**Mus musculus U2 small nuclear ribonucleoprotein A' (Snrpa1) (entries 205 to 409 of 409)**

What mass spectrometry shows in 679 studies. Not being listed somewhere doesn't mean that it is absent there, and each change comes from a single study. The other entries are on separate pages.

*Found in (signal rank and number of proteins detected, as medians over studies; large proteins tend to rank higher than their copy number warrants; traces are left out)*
- skin; #1100 of 2700 (3 studies, 1000 to 1600)
- sublingual gland; #1400 of 3900 (1 study)
- prostate; #1200 of 3100 (2 studies, 1100 to 1400)
- cerebellum; #1500 of 4500 (10 studies, middle half 1200 to 1600)
- oocytes; #1400 of 3600 (4 studies, 590 to 2600)
- dorsal root ganglion macrophages; #980 of 1900 (1 study)
- 8-cell embryo; #1400 of 3900 (2 studies)
- thoracic aorta; #2000 of 7900 (1 study)
- synovial fluid cells; #1300 of 3100 (1 study)
- colon crypt stem cells; #930 of 1600 (1 study)
- preosteoclasts; #1700 of 5600 (1 study)
- colon; #1500 of 3900 (9 studies, middle half 1100 to 2000)
- dorsal root ganglion; #2100 of 7900 (3 studies, 1500 to 2300)
- Hoxb8-derived neutrophils; #1500 of 3900 (1 study)
- primary hepatocytes; #1700 of 4900 (2 studies, 1400 to 2000)
- small intestine; #1900 of 6000 (2 studies, 650 to 3100)
- MII oocytes; #1800 of 5200 (2 studies, 1400 to 2100)
- submandibular gland; #1500 of 3900 (1 study)
- lung tumor-derived cells; #1100 of 2000 (1 study)
- MPC3 cells; #1300 of 2500 (1 study)
- gonadal white adipocytes; #2200 of 7600 (1 study)
- cecum; #1600 of 4200 (1 study)
- late 2-cell embryo; #1800 of 5200 (2 studies, 1600 to 2100)
- subcutaneous white adipose tissue; #2000 of 6100 (3 studies, 1600 to 2700)
- intestinal crypts; #1600 of 3800 (2 studies, 1300 to 1800)
- colon enterocytes; #1000 of 1500 (1 study)
- gastric epithelial cells; #1700 of 4400 (1 study)
- liver; #1800 of 5100 (74 studies, middle half 1600 to 2200)
- adipose tissue; #2100 of 6500 (1 study)
- colon absorptive progenitor cells; #1000 of 1600 (1 study)
- midbrain; #1800 of 5100 (1 study)
- brainstem; #1800 of 5000 (2 studies, 1800 to 1900)
- cortical thymic epithelial cells; #1400 of 2900 (1 study)
- reprogrammed hepatocytes; #1600 of 3800 (1 study)
- late 1-cell embryo; #1900 of 5200 (2 studies, 1600 to 2300)
- TtT/GF cells; #1200 of 2000 (1 study)
- calvarial osteoblasts; #1900 of 4800 (1 study)
- osteoclasts; #1600 of 3400 (1 study)
- peripheral nerve; #1500 of 2900 (1 study)
- liver endothelial cells; #1700 of 4100 (1 study)
- aorta; #1900 of 4600 (2 studies, 1400 to 2300)
- full-grown oocytes; #1700 of 3800 (2 studies, 1400 to 2000)
- N9 microglia; #2200 of 6300 (1 study)
- cerebral cortex; #2200 of 6300 (11 studies, middle half 1700 to 2700)
- NSC-34 cells; #2200 of 6300 (1 study)
- tendon; #1700 of 3600 (1 study)
- lymph node fibroblastic reticular cells; #1500 of 2800 (1 study)
- aortic root; #1400 of 2400 (1 study)
- epididymal white adipose tissue; #2300 of 6200 (3 studies, 1700 to 2900)
- right atrium; #2200 of 5500 (2 studies, 1400 to 2900)
- sciatic nerve; #2200 of 5500 (6 studies, 1600 to 2900)
- cardiomyocytes; #2200 of 5800 (2 studies, 1900 to 2600)
- hypothalamus; #2300 of 6200 (6 studies, 1700 to 3100)
- brown adipose tissue; #2000 of 4700 (7 studies, 1700 to 2500)
- hippocampal CA pyramidal cell layer; #1800 of 3800 (1 study)
- pericytes; #2100 of 5000 (1 study)
- left atrium; #2200 of 5300 (2 studies, 1500 to 2900)
- spinal cord neural stem cells; #2200 of 5400 (1 study)
- kidney; #2300 of 5800 (20 studies, middle half 1600 to 2500)
- ML-1 cells; #2600 of 7000 (1 study)
- heart; #2100 of 4700 (18 studies, middle half 1900 to 2500)
- spinal cord; #1800 of 3500 (3 studies, 1600 to 3000)
- KP-1 cells; #1900 of 3600 (1 study)
- bone marrow-derived dendritic cells; #1700 of 2900 (2 studies, 1600 to 1800)
- skeletal muscle; #2100 of 4600 (5 studies, 1200 to 2600)
- KPK cells; #1900 of 3700 (1 study)
- prefrontal cortex; #2300 of 5600 (4 studies, 1900 to 3500)
- GT1-7 cells; #1900 of 3700 (1 study)
- alveolar type 2 cells; #1900 of 3700 (1 study)
- thalamus; #3000 of 8800 (1 study)
- circle of Willis; #2000 of 4000 (1 study)
- brain; #2500 of 5800 (33 studies, middle half 1700 to 2800)
- visceral adipose tissue; #2600 of 6300 (2 studies, 2500 to 2700)
- hippocampus; #2400 of 5500 (21 studies, middle half 2000 to 2500)
- 1-cell embryo; #1600 of 2500 (1 study)
- 2-cell embryo; #1600 of 2200 (1 study)
- olfactory bulb; #2300 of 4800 (2 studies, 1400 to 3200)
- bone marrow-derived dendritic cells (Mus musculus with Murine coronavirus); #1700 of 2600 (1 study)
- 3T3-L1 adipocytes; #1900 of 3000 (1 study)
- mixed forebrain culture; #2000 of 3300 (1 study)
- nucleus accumbens; #2600 of 5400 (1 study)
- soleus muscle; #2500 of 4800 (3 studies, 1800 to 3000)
- diaphragm; #2800 of 6100 (1 study)
- heart infarct border zone; #2000 of 2900 (1 study)
- left ventricle; #2600 of 4900 (4 studies, 1700 to 3200)
- striatum; #2800 of 5700 (7 studies, 2100 to 4600)
- cortical astrocytes; #3100 of 6500 (1 study)
- muscle; #2300 of 3500 (2 studies, 2200 to 2300)
- heart left ventricle; #2600 of 4600 (4 studies, 1700 to 2900)
- muscle-tendon junction; #2300 of 3400 (1 study)
- right ventricle; #2800 of 4900 (3 studies, 1700 to 3300)
- quadriceps muscle; #2600 of 4000 (1 study)
- MH22a cells; #3300 of 6300 (1 study)
- frontal cortex; #3200 of 5400 (2 studies, 2700 to 3600)

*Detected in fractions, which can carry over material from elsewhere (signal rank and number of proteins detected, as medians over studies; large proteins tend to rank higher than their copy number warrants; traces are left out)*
- liver, pericentric heterochromatin; #69 of 2100 (1 study)
- liver, nucleus; #110 of 2800 (1 study)
- Neuro-2a cells, insoluble fraction; #65 of 800 (1 study)
- embryonic fibroblasts, chromatin gradient fraction 2; #120 of 1900 (1 study)
- brain, pericentric heterochromatin; #160 of 2800 (1 study)
- C2C12 cells, nucleus; #280 of 5800 (1 study)
- brain, nucleus; #210 of 3100 (1 study)
- embryonic stem cells, nuclear extract; #230 of 3200 (2 studies)
- stem cells, chromatin; #320 of 4300 (1 study)
- embryonic stem cells, acid-extracted histones; #180 of 1200 (1 study)
- pluripotent stem cells, chromatin; #390 of 5600 (1 study)
- forebrain excitatory neurons, nucleus; #250 of 2100 (1 study)
- embryonic stem cells, nucleus; #350 of 4200 (3 studies, 110 to 410)
- pachytene/diplotene/diakinesis spermatocytes, chromatin; #270 of 2000 (1 study)
- splenic dendritic cells, plasma membrane; #230 of 1400 (1 study)
- mesothelial cells, membranes; #510 of 6000 (1 study)
- embryonic stem cells, chromatin; #420 of 3400 (6 studies, 200 to 800)
- bone marrow neutrophils, neutrophil extracellular traps (Mus musculus with SFTS virus); #520 of 4200 (1 study)
- hepatic stellate cells, membranes; #520 of 3900 (1 study)
- bone marrow, cytoplasm; #730 of 7300 (1 study)
- early differentiated embryonic stem cells, chromatin; #570 of 4200 (1 study)
- bone marrow neutrophils, neutrophil extracellular traps; #610 of 4600 (1 study)
- liver, nuclear extract; #740 of 6500 (1 study)
- small intestinal epithelial cells, membranes; #740 of 6400 (1 study)
- kidney, nuclear extract; #820 of 7200 (1 study)
- mesothelial cells, cytosol; #630 of 4200 (1 study)
- embryonic stem cells, cytosol; #560 of 3300 (1 study)
- cortical cultures, culture medium (Mus musculus with Human alphaherpesvirus 1); #530 of 2600 (1 study)
- bone marrow, membranes; #970 of 8500 (1 study)
- J774 macrophages, light membranes; #600 of 3100 (1 study)
- cortical cultures, culture medium; #560 of 2500 (1 study)
- dental epithelium, nucleus; #510 of 2000 (1 study)
- epiblast stem cells, chromatin; #730 of 4000 (1 study)
- primary hepatocytes, culture medium; #640 of 2900 (1 study)
- pancreas, soluble fraction; #840 of 4000 (1 study)
- small intestinal epithelial cells, cytosol; #960 of 4900 (1 study)
- liver, post-nuclear supernatant; #880 of 3800 (1 study)
- brain microvessels, microvascular fragments; #1400 of 9100 (1 study)
- hepatic stellate cells, cytosol; #870 of 3100 (1 study)
- lung, nuclear extract; #1400 of 7400 (1 study)
- cortical neuron soma, soma; #1300 of 5800 (1 study)
- gonadal white adipocytes, culture medium; #1700 of 6900 (1 study)

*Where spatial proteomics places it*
- nucleus; liver, RAW264.7 cells
- nucleus, non-chromatin; E14TG2a cells

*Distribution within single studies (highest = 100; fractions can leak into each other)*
- thymus 100, spleen 76
- blastocyst 100, morula 48, 8-cell embryo 37, 4-cell embryo 23, down to late 1-cell embryo 19
- liver pericentric heterochromatin 100, liver nucleus 61, brain pericentric heterochromatin 46, brain nucleus 34
- microglia 100, BV-2 cells 33, cultured microglia 25
- bone marrow 100, small intestine 97, spleen 88, large intestine 66, down to skeletal muscle 25
- paw skin 100, dorsal root ganglion 53, dorsal spinal cord 40, sciatic nerve 33
- fractions of neural stem cells: nucleus 100, cytosol 38, whole 35
- fractions of 4T1 cells: large extracellular vesicles 100, 2800 g pellet 87, small extracellular vesicles 75, blebbisomes 38, down to motile vesicles 11

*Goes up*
- 8-cell embryo vs 4-cell embryo — mouse oocytes and preimplantation embryos — 1.6x (n=3)
- trametinib plus nintedanib (3 days) vs untreated — secreted proteins in concentrated culture supernatant of mouse 9091 pancreatic cancer cells — 1.9x (n=3)
- trametinib plus nintedanib (7 days) vs untreated — secreted proteins in concentrated culture supernatant of mouse 9091 pancreatic cancer cells — 2.3x (n=3)
- blastocyst vs full-grown oocyte — blastocysts from C57BL/6J female x PWK/PhJ male mice, cultured in vitro from 8-cell embryos vs full-grown oocytes of C57BL/6J female mice — 7.3x (n=2)
- 4 weeks high-fat diet then 4 weeks chow vs 8 weeks regular chow — epididymal visceral white adipose tissue of mice — 1.7x (n=5)
- LPS (6 h) vs untreated, in MARCKS knockout cells — immortalized mouse macrophages with CRISPR MARCKS knockout — 1.8x (n=3)
- LPS (24 h) vs untreated, in MARCKS knockout cells — immortalized mouse macrophages with CRISPR MARCKS knockout — 1.7x (n=3)
- unilateral ureteral obstruction vs sham operation — kidney of adult mice — 4x (n=5)
- liver-specific Lonp1 knockout vs wild type — liver of mice — 1.6x (n=3)
- 4F mini-oocytes (day 21) vs in vivo fully grown oocytes — oocyte-like cells (mini-oocytes) induced in culture from mouse embryonic stem cells vs fully grown oocytes collected from ovaries of mice — 2.4x (n=3)
- 8F mini-oocytes (day 21) vs in vivo fully grown oocytes — oocyte-like cells (mini-oocytes) induced in culture from mouse embryonic stem cells vs fully grown oocytes collected from ovaries of mice — 1.8x (n=3)
- Pkp2 conditional knockout vs control — right ventricle of mice — 1.4x (n=5)

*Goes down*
- Compound 27 Elovl1 inhibitor (5 days) vs vehicle — cytoplasmic fraction of bone marrow cells from INR leukemic mice co-cultured with bone marrow endothelial cells — 1.7x (n=3)
- 4 weeks vs 1 week of age — brain of C57BL/6J mice — 1.5x (n=9)
- CD3/CD28 stimulation for 48 h vs not stimulated, Foxk1 knockout — CD8+ T cells from wild-type mice — 1.6x (n=4)
- day 4 neutrophils vs day 0 progenitors, control cells — neutrophils differentiated from mouse Hoxb8 cells for 4 days vs mouse Hoxb8 cell-derived progenitors, before differentiation — 1.5x (n=3)
- 4 weeks vs 1 week of age — kidney of C57BL/6J mice — 1.8x (n=10)
- postnatal day 1 vs embryonic day 15.5, wild type — whole lenses of postnatal day 1 C57BL/6J mice vs whole lenses of embryonic day 15.5 C57BL/6J mice — 1.3x (n=3)
- postnatal day 5 vs day 2 — oocytes isolated from mouse ovaries — 1.9x (n=6)
- postnatal day 15 vs day 10 — oocytes isolated from mouse ovaries — 1.6x (n=6)
- beta-cell Vps41 knockout vs floxed control — pancreatic islets of female mice — 1.5x (n=3)
- high-fat diet in low responders vs control diet — subcutaneous white adipose tissue of adult male C57BL/6 mice — 2.2x (n=5)

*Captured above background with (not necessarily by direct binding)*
- ID4 pull-down vs IgG control — anti-ID4 pull-downs from mouse Comma-Dβ mammary epithelial cells vs anti-IgG pull-downs from mouse Comma-Dβ mammary epithelial cells — 2.2x (n=6)
- wild-type bait pull-down vs control pull-down — affinity pull-downs from cultured mouse cells — 2.1x (n=3)
- TBK1 pull-down vs GFP alone — affinity pull-downs from cultured mouse cells — 2.3x (n=8)
- TUBA4A pull-down vs GFP alone — affinity pull-downs from cultured mouse cells — 2.2x (n=8)
- EdU pulse vs DMSO control, harvested immediately — streptavidin pull-downs of EdU-labelled DNA-bound proteins from murine polyomavirus-infected C57 mouse embryonic fibroblasts — 2.2x (n=5)
- EdU pulse-chase (2 h) vs DMSO control with 2 h chase — streptavidin pull-downs of EdU-labelled DNA-bound proteins from murine polyomavirus-infected C57 mouse embryonic fibroblasts — 4.4x (n=5)
- wild-type Morc3-3xFLAG rescue pull-down vs untagged control pull-down — anti-FLAG pull-downs from crosslinked chromatin of mouse embryonic stem cells — quantified only in Morc3 wt rescue (n=3)
- EU-labelled vs no-EU control, 6 h of NANOG degradation — EU-RNA click-chemistry pull-downs from mouse embryonic stem cells — 5.5x (n=3)
- mTurbo-RBM7 (10 min biotin) vs untagged cells (10 min biotin) — streptavidin pull-downs from mouse embryonic stem cells — 3.5x (n=3)
- EGFP-Fis1 pull-down vs EGFP-OMP25 pull-down — anti-GFP pull-downs from mouse fibroblasts expressing EGFP-tagged bait — 7.1x (n=3)
- TRF2 ChIP vs IgG ChIP — ChIP pull-downs of crosslinked chromatin from mouse liver — quantified only in TRF2 ChIP (n=4)
- anti-ARGLU1 pull-down vs IgG, both vehicle-treated — RIME antibody pull-downs from mouse Neuro-2a cells — quantified only in ARGLU1 vehicle (n=2)
- anti-ARGLU1 pull-down vs IgG, both dexamethasone-treated — RIME antibody pull-downs from mouse Neuro-2a cells — 31x (n=2)
- Biotin-pd7SK pull-down vs scrambled Biotin-scr control — streptavidin pull-downs with biotinylated RNA oligonucleotides from lysate of mouse NSC-34 cells — 8x (n=3)
- poly(A:U) vs poly(U) — nucleic acid affinity pull-downs from lysates of mouse RAW 264.7 macrophages — 2.4x (n=4)
- 5' cap0 ssRNA vs 5' hydroxyl ssRNA — nucleic acid affinity pull-downs from lysates of mouse RAW 264.7 macrophages — 3x (n=4)
- 5' cap1 ssRNA vs 5' hydroxyl ssRNA — nucleic acid affinity pull-downs from lysates of mouse RAW 264.7 macrophages — 7.2x (n=4)
- EED pull-down from wild-type vs Eed knockout cells — anti-EED pull-downs from mouse trophoblast stem cells — 2.2x (n=3)

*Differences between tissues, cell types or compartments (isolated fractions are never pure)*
- MoVes vs small EVs — extracellular vesicles from mouse 4T1 breast cancer cells — 6x lower (n=3)
- MoVes vs large EVs — extracellular vesicles from mouse 4T1 breast cancer cells — 10x lower (n=3)
- brain capillary fraction vs whole brain lysate — Mus musculus — 2.6x higher (n=4)
- isolated brain endothelial cells vs full brain tissue — Mus musculus — 6.1x higher (n=4)
- cerebellum vs frontal cortex — Mus musculus — 1.8x higher (n=8)
- dentate gyrus granule cells vs CA pyramidal cells — Mus musculus — 3x higher (n=2)
- lung vs liver, ZT7 — Mus musculus nuclear extract — 2.4x lower (n=3)
- nucleus vs whole cell input — mouse neural stem cells — 2.9x higher (n=4)
- nucleus vs cytosol — mouse neural stem cells — 2.6x higher (n=4)
- outer nuclear layer vs photoreceptor segments, in control mice — Mus musculus — 8.1x higher (n=6)
- right atrium vs right ventricle — heart tissue of mice — 1.6x higher (n=3)
- TIS vs parental cell lysate — Mus musculus T-cell blasts — 3.2x lower (n=3)
- exosomes vs parental cell lysate — Mus musculus T-cell blasts — 4.9x lower (n=3)
- TIS vs parental cell lysate — Mus musculus T-cell blasts — 3.9x lower (n=3)
- exosomes vs parental cell lysate — Mus musculus T-cell blasts — 2.5x lower (n=3)
- tendon vs central muscle — soleus muscle of mice, dissected into parts — 2.7x higher (n=4)
- tendon vs muscle-tendon junction — soleus muscle of mice, dissected into parts — 1.9x higher (n=4)

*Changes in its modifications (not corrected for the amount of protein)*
- T180 phosphorylation (P57784): EPO vs untreated, wild-type JAK2 — mouse Ba/F3 pro-B cells expressing JAK2 — 3x higher (n=4)
- T180 phosphorylation (P57784): day 3 vs day 1 after plating, Erk1 R84H — mouse NIH3T3 cell clones stably expressing human Erk1 — 3.3x lower (n=3)